Title: EBF1 Transcription factor COE1 in Homo sapiens

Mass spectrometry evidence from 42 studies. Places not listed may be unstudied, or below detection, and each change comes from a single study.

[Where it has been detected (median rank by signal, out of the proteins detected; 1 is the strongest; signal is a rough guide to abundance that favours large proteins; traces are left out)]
  NALM-6 cells	no. 950 of 8100 (1 study)
  RS4;11 cells	no. 1200 of 5800 (1 study)
  SEM cells	no. 1600 of 8100 (1 study)
  medulloblastoma tumor	no. 2500 of 8300 (1 study)
  medulloblastoma	no. 2700 of 7700 (2 studies, 2500 to 2900)
  SK-N-BE(2)-C cells	no. 2100 of 4700 (1 study)
  LPS141 cells	no. 2600 of 6600 (1 study)
  MD55A3 cells	no. 3100 of 7700 (1 study)
  soleus muscle	no. 2700 of 5800 (1 study)
  Merkel cell carcinoma xenograft tumor (Homo sapiens with Mus musculus)	no. 3900 of 11000 (1 study)
  NB4 cells	no. 2900 of 6000 (1 study)
  mesenchymal stem cells	no. 3100 of 6300 (1 study)
  iPSC-derived dopaminergic neurons	no. 3700 of 8800 (1 study)
  induced neurons	no. 3300 of 6700 (4 studies, 2100 to 6200)
  COR-L24 cells	no. 4000 of 8500 (1 study)
  fibroblasts	no. 3800 of 7600 (1 study)
  K562 cells	no. 4000 of 8100 (1 study)
  Mast97 cells	no. 4500 of 8700 (1 study)
  MAST109 cells	no. 4500 of 8700 (1 study)
  D283 Med cells	no. 4900 of 9600 (1 study)
  KCNR cells	no. 5000 of 8700 (1 study)
  synovial membrane	no. 4500 of 7000 (1 study)
  BE(2)-C cells	no. 4700 of 7400 (1 study)
  U2OS cells	no. 4900 of 7800 (2 studies, 4300 to 5500)
  1321N1 cells	no. 6300 of 11000 (1 study)

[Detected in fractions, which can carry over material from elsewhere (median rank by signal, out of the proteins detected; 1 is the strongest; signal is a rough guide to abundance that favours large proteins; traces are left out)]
  RS4;11 cells, cell surface	no. 480 of 2400 (1 study)
  BLaER1 cells, chromatin	no. 950 of 4800 (1 study)

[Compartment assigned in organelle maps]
  nucleus/chromatin	U2OS cells
  nucleus	iNeurons

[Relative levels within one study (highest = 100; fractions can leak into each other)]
  HCC2157 cells 100, BT-549 cells 72, HCC1599 cells 54, HCC1937 cells 43, down to MDA-MB-231 cells 30
  RS4;11 cells 100, NB4 cells 23, ML-2 cells 6, EOL-1 cells 3, down to MM6 cells 1
  MHH-CALL-3 cells 100, COG-LL-319h cells 90, Kasumi-2 cells 89, COG-LL-402h cells 87, down to A3 cells 16
  COR-L24 cells 100, KYSE-270 cells 3

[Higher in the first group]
  14 days of differentiation (PBS) vs undifferentiated [human neural stem cells differentiated in culture for 14 days vs human neural stem cells in culture]: quantified only in PBS (n=3)
  day 1 vs day 0 of neuronal differentiation [H9 human embryonic stem cells differentiating into induced neurons by NGN2 induction]: 2.2-fold (n=2)
  day 2 vs day 0 of neuronal differentiation [H9 human embryonic stem cells differentiating into induced neurons by NGN2 induction]: 5.2-fold (n=2)
  day 4 vs day 0 of neuronal differentiation [H9 human embryonic stem cells differentiating into induced neurons by NGN2 induction]: 14-fold (n=2)
  day 6 vs day 0 of neuronal differentiation [H9 human embryonic stem cells differentiating into induced neurons by NGN2 induction]: 35-fold (n=2); this study has 3 more such comparisons
  day 7 of neuronal induction vs undifferentiated iPSCs [human iPSC-derived cells carrying doxycycline-inducible NGN2, cultured feeder-free]: quantified only in Day 7 neurons (n=3)
  day 14 of neuronal induction vs undifferentiated iPSCs [human iPSC-derived cells carrying doxycycline-inducible NGN2, cultured feeder-free]: quantified only in Day 14 neurons (n=3)
  day 5 vs day 0 of doxycycline-induced NGN3 differentiation [human NGN3-inducible iPSC-derived neurons (NGN3m line) differentiated in culture]: quantified only in Day 5 (n=3)
  day 5 vs day 3 of doxycycline-induced NGN3 differentiation [human NGN3-inducible iPSC-derived neurons (NGN3m line) differentiated in culture]: 3-fold (n=3)
  day 15 of differentiation vs day 0, wild type [human LUHMES cells differentiated towards neurons in culture]: 7.1-fold (n=3)
  cisplatin-resistant vs cisplatin-sensitive [human MDA-MB-231 triple-negative breast cancer cells]: 1.6-fold (n=3)
  differentiated vs undifferentiated, wild type [human SH-SY5Y neuroblastoma cells]: quantified only in Diff WT (n=3)

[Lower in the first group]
  EBV infection (2 days) vs uninfected [primary B cells isolated from human peripheral blood and cultured]: 1.5-fold (n=3)
  EBV infection (4 days) vs uninfected [primary B cells isolated from human peripheral blood and cultured]: 3-fold (n=3)
  EBV infection (7 days) vs uninfected [primary B cells isolated from human peripheral blood and cultured]: 3.3-fold (n=3)
  EBV infection (14 days) vs uninfected [primary B cells isolated from human peripheral blood and cultured]: 4.4-fold (n=3)
  EBV infection (28 days) vs uninfected [primary B cells isolated from human peripheral blood and cultured]: 4.4-fold (n=3)
  24 h after induction vs uninduced, both DMSO vehicle [chromatin fraction of human BLaER1 cells]: 5.1-fold (n=3)
  fragile X syndrome vs control [neurons differentiated from human pluripotent stem cells]: quantified only in Control (n=4)
  CTCF degradation by IAA (24 h) vs untreated [human SEM B-cell acute lymphoblastic leukemia cells carrying an auxin-inducible degron on CTCF]: 1.4-fold (n=3)
  CTCF degradation by IAA (48 h) vs untreated [human SEM B-cell acute lymphoblastic leukemia cells carrying an auxin-inducible degron on CTCF]: 1.5-fold (n=3)
  10 µM TBBPA vs DMSO (8 days) [in vitro differentiated human SGBS adipocytes]: 1.6-fold (n=4)
  differentiation for 10 days vs undifferentiated, wild type [human SH-SY5Y neuroblastoma cells]: 2.3-fold (n=3)

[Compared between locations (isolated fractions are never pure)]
  neurites vs somata, wild-type ZNF804A [Homo sapiens iPSC-derived cortical neurons]: 2.8-fold lower (n=5)